== Human plasma lipids 2 hours after a borage oil meal compared with a control fat meal ==

Healthy volunteers ate, on separate days, the same test meal made either with borage oil, a rich source of gamma-linolenic acid (GLA, 18:3n6), or with a control blend of corn, safflower, sunflower and olive oils. Plasma taken 2 hours after each meal is compared here. Lipids were measured by reversed-phase LC and QTOF mass spectrometry in positive ion mode.

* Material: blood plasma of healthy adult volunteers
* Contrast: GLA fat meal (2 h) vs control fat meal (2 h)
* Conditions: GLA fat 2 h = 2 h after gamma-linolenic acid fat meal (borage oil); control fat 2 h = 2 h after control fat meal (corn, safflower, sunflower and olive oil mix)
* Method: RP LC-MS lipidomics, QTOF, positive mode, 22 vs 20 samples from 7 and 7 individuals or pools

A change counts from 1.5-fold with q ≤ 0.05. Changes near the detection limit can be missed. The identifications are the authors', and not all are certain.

Of 269 compounds tested, 5 were higher and none lower in “GLA fat 2 h” than in “control fat 2 h”.

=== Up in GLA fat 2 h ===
compound,factor,same_direction_in,q
TG 54:9,640×,22/22,0.02
TG 48:6,300×,22/22,0.02
TG 60:6,53×,22/22,0.02
TG 58:4,47×,22/22,0.03
TG 58:5,29×,22/22,0.02

The lipids that pass are all polyunsaturated triglycerides, led by TG 54:9, whose composition fits three 18:3 chains. These species are barely detected after the control meal, which is why the fold changes are so large. The 20 to 22 replicates per group are repeat test days from 7 individuals.